# SFC1, Succinate/fumarate mitochondrial transporter in Saccharomyces cerevisiae [P33303]

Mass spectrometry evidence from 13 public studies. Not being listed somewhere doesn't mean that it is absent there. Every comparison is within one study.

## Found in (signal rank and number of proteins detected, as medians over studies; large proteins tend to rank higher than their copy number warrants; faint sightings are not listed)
• meiotic cells | no. 160 of 2600 (1 study)
• colonies | no. 820 of 2500 (1 study)

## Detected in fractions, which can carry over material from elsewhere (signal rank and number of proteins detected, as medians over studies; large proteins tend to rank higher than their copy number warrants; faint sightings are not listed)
• cultured cells, mitochondria | no. 62 of 2600 (5 studies, 40 to 150)
• cultured cells, insoluble fraction | no. 740 of 3200 (1 study)

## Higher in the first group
• Zeocin vs untreated, in arp8 deletion cells [whole-cell extract of alpha-factor G1-arrested Saccharomyces cerevisiae cells]: 1.3× (n=3)
• ethanol vs glucose as carbon source, wild type [Saccharomyces cerevisiae cells]: quantified only in WT ethanol (n=4)
• oleate vs glucose as carbon source [whole cells of Saccharomyces cerevisiae strain BY4741]: 49× (n=4)

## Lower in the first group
• nitrogen limitation (C/N 30) vs carbon limitation [Saccharomyces cerevisiae chemostat cultures at dilution rate 0.2 per hour]: 20× (n=2)
• nitrogen limitation (C/N 50) vs carbon limitation [Saccharomyces cerevisiae chemostat cultures at dilution rate 0.2 per hour]: 18× (n=2)
• nitrogen limitation (C/N 115) vs carbon limitation [Saccharomyces cerevisiae chemostat cultures at dilution rate 0.2 per hour]: 14× (n=2)
• 10 h vs 0 h in sporulation medium [diploid SK1 budding yeast cells]: 1.6× (n=3)
• PMR1 deletion vs wild type [Saccharomyces cerevisiae cells grown on synthetic minimal glucose medium for 24 h]: 1.7× (n=3)